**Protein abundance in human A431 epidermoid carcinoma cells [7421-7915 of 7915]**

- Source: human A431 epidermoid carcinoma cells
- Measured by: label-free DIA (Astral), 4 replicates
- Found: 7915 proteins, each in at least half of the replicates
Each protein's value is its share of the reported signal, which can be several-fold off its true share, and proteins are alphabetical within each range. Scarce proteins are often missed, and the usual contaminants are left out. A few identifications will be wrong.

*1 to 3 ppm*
Gene	Protein name
ADAT1	tRNA-specific adenosine deaminase 1
ALS2CL	ALS2 C-terminal-like protein
ARHGEF10L	Rho guanine nucleotide exchange factor 10-like protein
BNIP3L	BCL2/adenovirus E1B 19 kDa protein-interacting protein 3-like
CDKN1B	Cyclin-dependent kinase inhibitor 1B
CTDSP1	Carboxy-terminal domain RNA polymerase II polypeptide A small phosphatase 1
DPH7	Diphthine methyltransferase
DZIP3	E3 ubiquitin-protein ligase DZIP3
EDEM2	ER degradation-enhancing alpha-mannosidase-like protein 2
EPB41L4B	Band 4.1-like protein 4B
FAT2	Protocadherin Fat 2
FBXW4	F-box/WD repeat-containing protein 4
FGD1	FYVE, RhoGEF and PH domain-containing protein 1
GCAT	2-amino-3-ketobutyrate coenzyme A ligase, mitochondrial
GON7	EKC/KEOPS complex subunit GON7
HMGN5	High mobility group nucleosome-binding domain-containing protein 5
IKBKE	Inhibitor of nuclear factor kappa-B kinase subunit epsilon
KDM8	Bifunctional peptidase and arginyl-hydroxylase JMJD5
MKRN1	E3 ubiquitin-protein ligase makorin-1
NCBP2	Nuclear cap-binding protein subunit 2
PDXK	Pyridoxal kinase
PGAP2	Acyltransferase PGAP2
PIGG	GPI ethanolamine phosphate transferase 2, catalytic subunit
POMT1	Protein O-mannosyl-transferase 1
PUS10	tRNA pseudouridine synthase Pus10
RNF146	E3 ubiquitin-protein ligase RNF146
SLC38A7	Sodium-coupled neutral amino acid transporter 7
SNRK	SNF-related serine/threonine-protein kinase
SYTL3	Synaptotagmin-like protein 3
TBC1D32	Protein broad-minded
TNFAIP1	BTB/POZ domain-containing adapter for CUL3-mediated RhoA degradation protein 2
UQCC3	Ubiquinol-cytochrome-c reductase complex assembly factor 3
USP38	Ubiquitin carboxyl-terminal hydrolase 38
ZNF324	Zinc finger protein 324A

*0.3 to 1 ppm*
Gene	Description
ABHD13	Protein ABHD13
ABHD4	(Lyso)-N-acylphosphatidylethanolamine lipase
ACTR3B	Actin-related protein 3B
ADAMTSL4	ADAMTS-like protein 4
ADCK5	Uncharacterized aarF domain-containing protein kinase 5
AEBP2	Zinc finger protein AEBP2
AGO3	Protein argonaute-3
AKR1C3	Aldo-keto reductase family 1 member C3
AKT3	RAC-gamma serine/threonine-protein kinase
ALDH1L2	Mitochondrial 10-formyltetrahydrofolate dehydrogenase
ALS2	Alsin
AMER1	APC membrane recruitment protein 1
AMMECR1L	AMMECR1-like protein
AP5B1	AP-5 complex subunit beta-1
ARHGAP11A	Rho GTPase-activating protein 11A
ARHGEF3	Rho guanine nucleotide exchange factor 3
ASB1	Ankyrin repeat and SOCS box protein 1
ASB3	Ankyrin repeat and SOCS box protein 3
ASH1L	Histone-lysine N-methyltransferase ASH1L
ASNSD1	Asparagine synthetase domain-containing protein 1
ATG14	Beclin 1-associated autophagy-related key regulator
ATP13A2	Polyamine-transporting ATPase 13A2
ATP4A	Potassium-transporting ATPase alpha chain 1
ATXN7L3	Ataxin-7-like protein 3
AXIN1	Axin-1
BAHD1	Bromo adjacent homology domain-containing 1 protein
BBS2	BBSome complex member BBS2
BCL2L12	Bcl-2-like protein 12
BCL3	B-cell lymphoma 3 protein
BLZF1	Golgin-45
BMAL2	Basic helix-loop-helix ARNT-like protein 2
BRCA2	Breast cancer type 2 susceptibility protein
BRF2	Transcription factor IIIB 50 kDa subunit
BRI3	Membrane protein BRI3
C15orf40	UPF0235 protein C15orf40
C1orf43	Protein C1orf43
C2orf76	UPF0538 protein C2orf76
C9orf40	Uncharacterized protein C9orf40
CAMKK1	Calcium/calmodulin-dependent protein kinase kinase 1
CARD11	Caspase recruitment domain-containing protein 11
CCDC106	Coiled-coil domain-containing protein 106
CCDC24	Coiled-coil domain-containing protein 24
CCDC28A	Coiled-coil domain-containing protein 28A
CCDC71	Coiled-coil domain-containing protein 71
CDPF1	Cysteine-rich DPF motif domain-containing protein 1
CENPM	Centromere protein M
CENPO	Centromere protein O
CEP104	Centrosomal protein of 104 kDa
CEP120	Centrosomal protein of 120 kDa
CEP57	Centrosomal protein of 57 kDa
CERCAM	Inactive glycosyltransferase 25 family member 3
CFAP410	Cilia- and flagella-associated protein 410
CHCHD7	Coiled-coil-helix-coiled-coil-helix domain-containing protein 7
CHST7	Carbohydrate sulfotransferase 7
CLCN2	Chloride channel protein 2
CLCN6	H(+)/Cl(-) exchange transporter 6
CLYBL	Citramalyl-CoA lyase, mitochondrial
CNNM2	Metal transporter CNNM2
CNTRL	Centriolin
CNTROB	Centrobin
COP1	E3 ubiquitin-protein ligase COP1
COQ2	4-hydroxybenzoate polyprenyltransferase, mitochondrial
COX11	Cytochrome c oxidase assembly protein COX11, mitochondrial
CPAP	Centrosomal P4.1-associated protein
CRAMP1	Protein cramped-like
CSGALNACT2	Chondroitin sulfate N-acetylgalactosaminyltransferase 2
CST6	Cystatin-M
CTSV	Cathepsin L2
CYB561A3	Lysosomal membrane ascorbate-dependent ferrireductase CYB561A3
D2HGDH	D-2-hydroxyglutarate dehydrogenase, mitochondrial
DAXX	Death domain-associated protein 6
DCBLD1	Discoidin, CUB and LCCL domain-containing protein 1
DEF8	Differentially expressed in FDCP 8 homolog
DENND4B	DENN domain-containing protein 4B
DEPDC7	DEP domain-containing protein 7
DISP2	Protein dispatched homolog 2
DMGDH	Dimethylglycine dehydrogenase, mitochondrial
DMWD	Dystrophia myotonica WD repeat-containing protein
DMXL2	DmX-like protein 2
DNAJC14	DnaJ homolog subfamily C member 14
DNAJC25	DnaJ homolog subfamily C member 25
DPYSL4	Dihydropyrimidinase-related protein 4
DSTYK	Dual serine/threonine and tyrosine protein kinase
DTWD1	tRNA-uridine aminocarboxypropyltransferase 1
DUSP22	Dual specificity protein phosphatase 22
EEF1AKMT1	EEF1A lysine methyltransferase 1
ELAC1	Zinc phosphodiesterase ELAC protein 1
ERN1	Serine/threonine-protein kinase/endoribonuclease IRE1
ESCO1	N-acetyltransferase ESCO1
ETS2	Protein C-ets-2
FAM117A	Protein FAM117A
FAM185A	Protein FAM185A
FAM193A	Protein FAM193A
FAM200C	Protein FAM200C
FAM204A	Protein FAM204A
FANCL	E3 ubiquitin-protein ligase FANCL
FBXL17	F-box/LRR-repeat protein 17
FBXW2	F-box/WD repeat-containing protein 2
FEM1A	Protein fem-1 homolog A
FGD6	FYVE, RhoGEF and PH domain-containing protein 6
FGGY	FGGY carbohydrate kinase domain-containing protein
FHIP2B	FHF complex subunit HOOK-interacting protein 2B
FHOD3	FH1/FH2 domain-containing protein 3
FIZ1	Flt3-interacting zinc finger protein 1
FOXA1	Hepatocyte nuclear factor 3-alpha
FOXC1	Forkhead box protein C1
FOXM1	Forkhead box protein M1
FRMD5	FERM domain-containing protein 5
FRRS1L	DOMON domain-containing protein FRRS1L
FXN	Frataxin, mitochondrial
FYN	Tyrosine-protein kinase Fyn
FZD3	Frizzled-3
GABARAPL1	Gamma-aminobutyric acid receptor-associated protein-like 1
GARRE1	Granule associated Rac and RHOG effector protein 1
GAS6	Growth arrest-specific protein 6
GAS8	Dynein regulatory complex subunit 4
GDF15	Growth/differentiation factor 15
GGT1/GGT2P/GGT3P	Glutathione hydrolase 1 proenzyme
GGT7	Glutathione hydrolase 7
GKAP1	G kinase-anchoring protein 1
GNB5	Guanine nucleotide-binding protein subunit beta-5
GPANK1	G patch domain and ankyrin repeat-containing protein 1
GPBP1	Vasculin
HAGHL	Hydroxyacylglutathione hydrolase-like protein
HECA	Headcase protein homolog
HMGXB3	HMG domain-containing protein 3
HPS1	BLOC-3 complex member HPS1
HSP90AA2P	Heat shock protein HSP 90-alpha A2
HTRA1	Serine protease HTRA1
IER3IP1	Immediate early response 3-interacting protein 1
IFI44	Interferon-induced protein 44
IFT43	Intraflagellar transport protein 43 homolog
IFT80/TRIM59	Intraflagellar transport protein 80 homolog
IGFN1	Immunoglobulin-like and fibronectin type III domain-containing protein 1
IMUP	Immortalization up-regulated protein
INO80B	INO80 complex subunit B
INSIG2	Insulin-induced gene 2 protein
IPMK	Inositol polyphosphate multikinase
IPP	Actin-binding protein IPP
IPPK	Inositol-pentakisphosphate 2-kinase
IQCJ-SCHIP1/SCHIP1	IQCJ-SCHIP1 readthrough transcript protein
ITGB8	Integrin beta-8
ITPKB	Inositol-trisphosphate 3-kinase B
ITPRIPL2	Inositol 1,4,5-trisphosphate receptor-interacting protein-like 2
JADE1	Protein Jade-1
JARID2	Protein Jumonji
KAT14	Cysteine-rich protein 2-binding protein
KDM4B	Lysine-specific demethylase 4B
KIF3C	Kinesin-like protein KIF3C
KIZ	Centrosomal protein kizuna
KLHDC10	Kelch domain-containing protein 10
KLHDC2	Kelch domain-containing protein 2
KLHL15	Kelch-like protein 15
KLHL18	Kelch-like protein 18
KXD1	KxDL motif-containing protein 1
LAMA3	Laminin subunit alpha-3
LRIG2	Leucine-rich repeats and immunoglobulin-like domains protein 2
LRRC58	Leucine-rich repeat-containing protein 58
MAML2	Mastermind-like protein 2
MANEAL	Glycoprotein endo-alpha-1,2-mannosidase-like protein
MAP3K11	Mitogen-activated protein kinase kinase kinase 11
MAPK7	Mitogen-activated protein kinase 7
MARCHF6	E3 ubiquitin-protein ligase MARCHF6
MARVELD3	MARVEL domain-containing protein 3
MAST3	Microtubule-associated serine/threonine-protein kinase 3
MCOLN1	Mucolipin-1
MDK	Midkine
MED29	Mediator of RNA polymerase II transcription subunit 29
MEF2A	Myocyte-specific enhancer factor 2A
MFSD11	UNC93-like protein MFSD11
MFSD6	Major facilitator superfamily domain-containing protein 6
MFSD9	Major facilitator superfamily domain-containing protein 9
MIB2	E3 ubiquitin-protein ligase MIB2
MINDY4	Probable ubiquitin carboxyl-terminal hydrolase MINDY-4
MOSPD3	Motile sperm domain-containing protein 3
MPHOSPH9	M-phase phosphoprotein 9
MPV17L2	Mpv17-like protein 2
MSANTD2	Myb/SANT-like DNA-binding domain-containing protein 2
MUC20	Mucin-20
MYSM1	Deubiquitinase MYSM1
MYZAP	Myocardial zonula adherens protein
N4BP2L2	NEDD4-binding protein 2-like 2
NAT9	Alpha/beta-tubulin-N-acetyltransferase 9
NAV1	Neuron navigator 1
NAV2	Neuron navigator 2
NEK2	Serine/threonine-protein kinase Nek2
NET1	Neuroepithelial cell-transforming gene 1 protein
NHERF2	Na(+)/H(+) exchange regulatory cofactor NHE-RF2
NLRP1	NACHT, LRR and PYD domains-containing protein 1
NPHP4	Nephrocystin-4
NR1H2	Oxysterols receptor LXR-beta
OAF	Out at first protein homolog
OTUB2	Ubiquitin thioesterase OTUB2
PACS2	Phosphofurin acidic cluster sorting protein 2
PANK1	Pantothenate kinase 1
PBLD	Phenazine biosynthesis-like domain-containing protein
PBRM1	Protein polybromo-1
PCDHGC3	Protocadherin gamma-C3
PCGF1	Polycomb group RING finger protein 1
PCMTD2	Protein-L-isoaspartate O-methyltransferase domain-containing protein 2
PCNX1	Pecanex-like protein 1
PCNX3	Pecanex-like protein 3
PDP2	[Pyruvate dehydrogenase [acetyl-transferring]]-phosphatase 2, mitochondrial
PEX10	Peroxisome biogenesis factor 10
PGGHG	Protein-glucosylgalactosylhydroxylysine glucosidase
PHF20L1	PHD finger protein 20-like protein 1
PHLPP2	PH domain leucine-rich repeat-containing protein phosphatase 2
PIGH	Phosphatidylinositol N-acetylglucosaminyltransferase subunit H
PJA1	E3 ubiquitin-protein ligase Praja-1
PLAT	Tissue-type plasminogen activator
PLEKHA3	Pleckstrin homology domain-containing family A member 3
PLEKHA8/PLEKHA8P1	Pleckstrin homology domain-containing family A member 8
PLEKHB2	Pleckstrin homology domain-containing family B member 2
PLEKHH3	Pleckstrin homology domain-containing family H member 3
PLPP1	Phospholipid phosphatase 1
POLI	DNA polymerase iota
POLK	DNA polymerase kappa
POM121C	Nuclear envelope pore membrane protein POM 121C
POMT2	Protein O-mannosyl-transferase 2
PPP2R3B	Serine/threonine-protein phosphatase 2A regulatory subunit B'' subunit beta
PPP2R3C	Serine/threonine-protein phosphatase 2A regulatory subunit B'' subunit gamma
PPP3CC	Serine/threonine-protein phosphatase 2B catalytic subunit gamma isoform
PRDM15	PR domain zinc finger protein 15
PRKCE	Protein kinase C epsilon type
PROCR	Endothelial protein C receptor
PRR5	Proline-rich protein 5
PSMB8	Proteasome subunit beta type-8
PTTG1	Securin
R3HCC1L	Coiled-coil domain-containing protein R3HCC1L
RAB36	Ras-related protein Rab-36
RAB40C	Ras-related protein Rab-40C
RAD51D	DNA repair protein RAD51 homolog 4
RAD54L	DNA repair and recombination protein RAD54-like
RARG	Retinoic acid receptor gamma
RASSF3	Ras association domain-containing protein 3
RBPMS	RNA-binding protein with multiple splicing
RESF1	Retroelement silencing factor 1
RETREG2	Reticulophagy regulator 2
RFXAP	Regulatory factor X-associated protein
RGPD5	RANBP2-like and GRIP domain-containing protein 5/6
RGS3	Regulator of G-protein signaling 3
RIC8B	Chaperone Ric-8B
RNF167	E3 ubiquitin-protein ligase RNF167
RNF187	E3 ubiquitin-protein ligase RNF187
RPUSD1	RNA pseudouridylate synthase domain-containing protein 1
RUBCN	Run domain Beclin-1-interacting and cysteine-rich domain-containing protein
RUSC2	AP-4 complex accessory subunit RUSC2
RYBP	RING1 and YY1-binding protein
S100PBP	S100P-binding protein
SBF2	Myotubularin-related protein 13
SECISBP2L	Selenocysteine insertion sequence-binding protein 2-like
SETD1B	Histone-lysine N-methyltransferase SETD1B
SETMAR	Histone-lysine N-methyltransferase SETMAR
SGO1	Shugoshin 1
SH3BP2	SH3 domain-binding protein 2
SH3BP5	SH3 domain-binding protein 5
SH3PXD2B	SH3 and PX domain-containing protein 2B
SHARPIN	Sharpin
SIRT7	NAD-dependent protein deacetylase sirtuin-7
SLC19A2	Thiamine transporter 1
SLC25A30	Kidney mitochondrial carrier protein 1
SLC25A36	Solute carrier family 25 member 36
SLC25A46	Mitochondrial outer membrane protein SLC25A46
SLC38A9	Neutral amino acid transporter 9
SLC49A4	Solute carrier family 49 member 4
SLCO3A1	Solute carrier organic anion transporter family member 3A1
SLX4IP	Protein SLX4IP
SMAD1	Mothers against decapentaplegic homolog 1
SNAP47	Synaptosomal-associated protein 47
SNX21	Sorting nexin-21
SOCS6	Suppressor of cytokine signaling 6
SOS2	Son of sevenless homolog 2
SOX9	Transcription factor SOX-9
SP6	Transcription factor Sp6
SPA17	Sperm surface protein Sp17
STARD5	StAR-related lipid transfer protein 5
SUCO	SUN domain-containing ossification factor
SYT10	Synaptotagmin-10
TADA2B	Transcriptional adapter 2-beta
TAF1A	TATA box-binding protein-associated factor RNA polymerase I subunit A
TAF1C	TATA box-binding protein-associated factor RNA polymerase I subunit C
TAPBPL	Tapasin-related protein
TARS3	Threonine--tRNA ligase 2, cytoplasmic
TCTN3	Tectonic-3
TENT4A	Terminal nucleotidyltransferase 4A
THAP4	Peroxynitrite isomerase THAP4
THTPA	Thiamine-triphosphatase
TM2D1	TM2 domain-containing protein 1
TMC5	Transmembrane channel-like protein 5
TMCO3	Transmembrane and coiled-coil domain-containing protein 3
TMEM231	Transmembrane protein 231
TMEM62	Transmembrane protein 62
TMEM94	Transmembrane protein 94
TNFAIP8L1	Tumor necrosis factor alpha-induced protein 8-like protein 1
TNFRSF10D	Tumor necrosis factor receptor superfamily member 10D
TOMM40L	Mitochondrial import receptor subunit TOM40B
TOPORS	E3 ubiquitin-protein ligase Topors
TPGS1	Tubulin polyglutamylase complex subunit 1
TPP1	Tripeptidyl-peptidase 1
TPRN	Taperin
TRIM13	E3 ubiquitin-protein ligase TRIM13
TRNAU1AP	tRNA selenocysteine 1-associated protein 1
TTC12	Tetratricopeptide repeat protein 12
TTC3	E3 ubiquitin-protein ligase TTC3
TTC31	Tetratricopeptide repeat protein 31
TTLL5	Tubulin polyglutamylase TTLL5
UBE2Q2	Ubiquitin-conjugating enzyme E2 Q2
UBXN2A	UBX domain-containing protein 2A
UNC13B	Protein unc-13 homolog B
UPRT	Uracil phosphoribosyltransferase homolog
UQCC4	Ubiquinol-cytochrome c reductase complex assembly factor 4
USP46	Ubiquitin carboxyl-terminal hydrolase 46
VCF1	Protein VCF1
VPS37C	Vacuolar protein sorting-associated protein 37C
VWA1	von Willebrand factor A domain-containing protein 1
WDR25	WD repeat-containing protein 25
WNK2	Serine/threonine-protein kinase WNK2
YJU2B	Probable splicing factor YJU2B
ZBTB17	Zinc finger and BTB domain-containing protein 17
ZBTB4	Zinc finger and BTB domain-containing protein 4
ZC3H12A	Endoribonuclease ZC3H12A
ZDHHC17	Palmitoyltransferase ZDHHC17
ZDHHC24	Probable palmitoyltransferase ZDHHC24
ZDHHC8	Palmitoyltransferase ZDHHC8
ZFP64	Zinc finger protein 64
ZKSCAN8	Zinc finger protein with KRAB and SCAN domains 8
ZNF276	Zinc finger protein 276
ZNF280D	Zinc finger protein 280D
ZNF414	Zinc finger protein 414
ZNF444	Zinc finger protein 444
ZNF48	Zinc finger protein 48
ZNF532	Zinc finger protein 532
ZNF639	Zinc finger protein 639
ZNF652	Zinc finger protein 652
ZNF672	Zinc finger protein 672
ZNF770	Zinc finger protein 770
ZSCAN25	Zinc finger and SCAN domain-containing protein 25

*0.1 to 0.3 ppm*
Gene	Name
AHI1	Jouberin
AKIRIN2	Akirin-2
AMN1	Protein AMN1 homolog
APOL1	Apolipoprotein L1
ASRGL1	Isoaspartyl peptidase/L-asparaginase
B9D2	B9 domain-containing protein 2
BDKRB2	B2 bradykinin receptor
BICRAL	BRD4-interacting chromatin-remodeling complex-associated protein-like
BLOC1S1	Biogenesis of lysosome-related organelles complex 1 subunit 1
BMAL1	Basic helix-loop-helix ARNT-like protein 1
BMPR1A	Bone morphogenetic protein receptor type-1A
BORA	Protein aurora borealis
CACNB3	Voltage-dependent L-type calcium channel subunit beta-3
CCNQ	Cyclin-Q
CDR2	Cerebellar degeneration-related protein 2
CELSR1	Cadherin EGF LAG seven-pass G-type receptor 1
CHFR	E3 ubiquitin-protein ligase CHFR
CORO2B	Coronin-2B
CRACDL	CRACD-like protein
DENND1A	DENN domain-containing protein 1A
DEPDC1	DEP domain-containing protein 1A
DNMT3B	DNA (cytosine-5)-methyltransferase 3B
EFNB1	Ephrin-B1
ELK1	ETS domain-containing protein Elk-1
EPOP	Elongin BC and Polycomb repressive complex 2-associated protein
FAM83F	Protein FAM83F
FANCE	Fanconi anemia group E protein
FBXO46	F-box only protein 46
FERRY3	Ferry endosomal RAB5 effector complex subunit 3
FIGN	Fidgetin
GMCL1	Germ cell-less protein-like 1
GRAMD1A	Protein Aster-A
IFNGR1	Interferon gamma receptor 1
INIP	SOSS complex subunit C
INO80D	INO80 complex subunit D
KCTD2	BTB/POZ domain-containing protein KCTD2
KLF4	Krueppel-like factor 4
KRCC1	Lysine-rich coiled-coil protein 1
MAF1	Repressor of RNA polymerase III transcription MAF1 homolog
MAP3K5	Mitogen-activated protein kinase kinase kinase 5
MARK1	Serine/threonine-protein kinase MARK1
MARVELD2	MARVEL domain-containing protein 2
MBD6	Methyl-CpG-binding domain protein 6
METTL4	N(6)-adenine-specific methyltransferase METTL4
MSL3	MSL complex subunit 3
MTBP	Mdm2-binding protein
MVB12B	Multivesicular body subunit 12B
NAIF1	Nuclear apoptosis-inducing factor 1
NDC1	Nucleoporin NDC1
NR1H3/NR1H2	Oxysterols receptor LXR-alpha
PALB2	Partner and localizer of BRCA2
PEX7	Peroxisomal targeting signal 2 receptor
PODN	Podocan
PRR14	Proline-rich protein 14
PRR14L	Protein PRR14L
RIPK4	Receptor-interacting serine/threonine-protein kinase 4
RNF115	E3 ubiquitin-protein ligase RNF115
SECISBP2	Selenocysteine insertion sequence-binding protein 2
SEMA3B	Semaphorin-3B
SNRNP35	U11/U12 small nuclear ribonucleoprotein 35 kDa protein
SNX10	Sorting nexin-10
SRSF8	Serine/arginine-rich splicing factor 8
STOML1	Stomatin-like protein 1
TBC1D12	TBC1 domain family member 12
TCEA2	Transcription elongation factor A protein 2
TIGD2	Tigger transposable element-derived protein 2
TMEM175	Endosomal/lysosomal proton channel TMEM175
TMEM242	Transmembrane protein 242
TRIM62	E3 ubiquitin-protein ligase TRIM62
TSPYL2	Testis-specific Y-encoded-like protein 2
TTC9	Tetratricopeptide repeat protein 9A
VGLL4	Transcription cofactor vestigial-like protein 4
WDR19	WD repeat-containing protein 19
ZBTB24	Zinc finger and BTB domain-containing protein 24
ZBTB48	Zinc finger and BTB domain-containing protein 48
ZKSCAN4	Zinc finger protein with KRAB and SCAN domains 4
ZMAT5	Zinc finger matrin-type protein 5
ZNF320	Zinc finger protein 320
ZNF445	Zinc finger protein 445
ZNF654	Zinc finger protein 654

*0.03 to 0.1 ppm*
Gene	Description
ARHGAP24	Rho GTPase-activating protein 24
BCLAF3	BCLAF1 and THRAP3 family member 3
CDKN2AIPNL	CDKN2AIP N-terminal-like protein
COX6A1	Cytochrome c oxidase subunit 6A1, mitochondrial
CYP2J2	Cytochrome P450 2J2
DUS4L	tRNA-dihydrouridine(20a/20b) synthase [NAD(P)+]-like
ENOX2	Ecto-NOX disulfide-thiol exchanger 2
GJB3	Gap junction beta-3 protein
GOLGA8F	Putative golgin subfamily A member 8F/8G
GRIN2B	Glutamate receptor ionotropic, NMDA 2B
HSF2	Heat shock factor protein 2
INAFM2	Putative transmembrane protein INAFM2
LGR4	Leucine-rich repeat-containing G-protein coupled receptor 4
LIPT1	Lipoyl amidotransferase LIPT1, mitochondrial
LNX2	Ligand of Numb protein X 2
LY96	Lymphocyte antigen 96
MARK4	MAP/microtubule affinity-regulating kinase 4
MCTP2	Multiple C2 and transmembrane domain-containing protein 2
MGRN1	E3 ubiquitin-protein ligase MGRN1
MIIP	Migration and invasion-inhibitory protein
MRNIP	MRN complex-interacting protein
NRBP2	Nuclear receptor-binding protein 2
OSCP1	Protein OSCP1
PECR	Peroxisomal trans-2-enoyl-CoA reductase
PIGR	Polymeric immunoglobulin receptor
PRIMPOL	DNA-directed primase/polymerase protein
RFX2	DNA-binding protein RFX2
RNF6	E3 ubiquitin-protein ligase RNF6
SH3RF1	E3 ubiquitin-protein ligase SH3RF1
SLC29A3	Equilibrative nucleoside transporter 3
SSH1	Protein phosphatase Slingshot homolog 1
SUSD6	Sushi domain-containing protein 6
TMEM183A/TMEM183BP	Transmembrane protein 183A
ZNF496	Zinc finger protein 496
ZNF567	Zinc finger protein 567
ZNF696	Zinc finger protein 696
ZNF865	Zinc finger protein 865

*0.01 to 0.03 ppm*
Gene	Protein name
CBFA2T2	Protein CBFA2T2
EXPH5	Exophilin-5
FEZ1	Fasciculation and elongation protein zeta-1
MED31	Mediator of RNA polymerase II transcription subunit 31
PKIG	cAMP-dependent protein kinase inhibitor gamma
TRMT44	Probable tRNA (uracil-O(2)-)-methyltransferase
ZBTB5	Zinc finger and BTB domain-containing protein 5